Homo sapiens MCTP1 (Multiple C2 and transmembrane domain-containing protein 1)

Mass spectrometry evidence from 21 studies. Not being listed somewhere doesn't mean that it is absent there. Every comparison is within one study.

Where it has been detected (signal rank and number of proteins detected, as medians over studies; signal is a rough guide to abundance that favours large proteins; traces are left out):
  blood serum	no. 860 of 1300 (1 study)
  prefrontal cortex	no. 2300 of 8500 (1 study)
  blood platelets	no. 1900 of 4100 (1 study)
  platelets	no. 1900 of 3500 (2 studies, 1500 to 2400)
  white matter	no. 2900 of 6900 (1 study)
  blood outgrowth endothelial cells	no. 3700 of 8300 (1 study)
  H441 cells	no. 3600 of 7600 (1 study)
  colon organoids	no. 3800 of 7500 (1 study)
  frontal cortex	no. 3500 of 5500 (2 studies, 2400 to 4600)
  HepG2 cells	no. 4900 of 8600 (2 studies, 4600 to 5100)
  prostate cancer cells	no. 5800 of 9600 (1 study)
  endothelial colony forming cells	no. 5400 of 8300 (1 study)
  PSN1 cells	no. 5800 of 8900 (1 study)

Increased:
  cultured human cells | STM METTL3 inhibitor vs DMSO | 1.4-fold (n=4)
  human MCF7 breast cancer cells | long-term estrogen deprivation vs parental regular medium | 2.5-fold (n=3)

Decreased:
  human NCI-H1944 lung adenocarcinoma cells | IFN-γ (24 h) vs no IFN-γ, both with negative control siRNA | 1.5-fold (n=3)
  human NCI-H1944 lung adenocarcinoma cells | IFN-γ (48 h) vs no IFN-γ, both with negative control siRNA | 1.6-fold (n=3)

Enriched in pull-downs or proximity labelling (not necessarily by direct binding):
  anti-AAK1 immunoprecipitates from human hTERT RPE1 cells | anti-AAK1 IP from wild-type vs AAK1 knockout cells | quantified only in wild-type IP (n=4)

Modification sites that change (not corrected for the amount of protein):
  S168 phosphorylation (Q6DN14): washed blood platelets from healthy adult volunteers | CRP-XL (10 µg/ml, 5 min) vs resting | 2.4-fold lower (n=5)